== BT_0216 Putative rubrerythrin in Bacteroides thetaiotaomicron [Q8AB94] ==

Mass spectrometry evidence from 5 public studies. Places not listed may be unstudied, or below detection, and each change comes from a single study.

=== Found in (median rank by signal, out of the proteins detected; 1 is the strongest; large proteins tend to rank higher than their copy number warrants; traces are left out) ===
- cultured cells (Bacteroides thetaiotaomicron with Agathobacter rectalis) — #120 of 2000 (1 study)
- cultured cells — #130 of 1900 (4 studies, 37 to 180)

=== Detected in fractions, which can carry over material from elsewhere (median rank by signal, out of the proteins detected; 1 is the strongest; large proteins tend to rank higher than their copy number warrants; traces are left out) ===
- cultured cells, membranes — #180 of 3200 (1 study)

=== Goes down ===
- Bacteroides thetaiotaomicron VPI-5482 cultures in minimal medium | egg-white protein vs glucose as sole carbon source | 2.1x (n=3)
- Bacteroides thetaiotaomicron VPI-5482 cultures in minimal medium | soy protein vs glucose as sole carbon source | 2x (n=3)
- whole cells of Bacteroides thetaiotaomicron VPI-5482 | BT1221 (G6PDH) deletion vs wild type | 2x (n=6)
- whole cells of Bacteroides thetaiotaomicron VPI-5482 | rokA deletion in ppGpp0 background vs ppGpp0 alone | 1.6x (n=6)